Ncaph Condensin complex subunit 2 in Rattus norvegicus

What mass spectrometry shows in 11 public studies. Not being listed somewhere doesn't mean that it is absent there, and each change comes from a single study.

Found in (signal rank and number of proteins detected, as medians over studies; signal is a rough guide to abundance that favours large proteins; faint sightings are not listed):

- heart primordium — rank 1200 of 7200 (1 study)
- primitive heart tube — rank 1400 of 7100 (1 study)
- astrocytes — rank 1200 of 3700 (1 study)
- thymus — rank 1300 of 3800 (1 study)
- INS-1 cells — rank 1600 of 5000 (1 study)
- cultured neuronal cells — rank 2100 of 6300 (1 study)
- RCS cells — rank 1900 of 3400 (1 study)
- R28 cells — rank 2100 of 4200 (1 study)
- INS-1E cells — rank 3400 of 10000 (1 study)
- cardiac fibroblasts — rank 1900 of 2800 (1 study)
- NR8383 cells — rank 3800 of 6000 (1 study)

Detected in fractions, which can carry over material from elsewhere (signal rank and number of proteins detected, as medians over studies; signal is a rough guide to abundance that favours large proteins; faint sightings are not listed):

- INS-1E cells, cytoplasm — rank 1800 of 6800 (1 study)

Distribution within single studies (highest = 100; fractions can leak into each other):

- fractions of INS-1E cells: cytoplasm 100, membranes 44, whole 42, nucleus 12

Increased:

- bile acid diet (1% w/w, 10 days) vs control diet, in colonic epithelial cells isolated from male Wistar Munich rats: 1.4× (n=5)

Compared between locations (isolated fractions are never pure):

- cytoplasm vs total lysate, in Rattus norvegicus INS-1E cells: 1.8× higher (n=3)
- nucleus vs total lysate, in Rattus norvegicus INS-1E cells: 3.7× lower (n=3)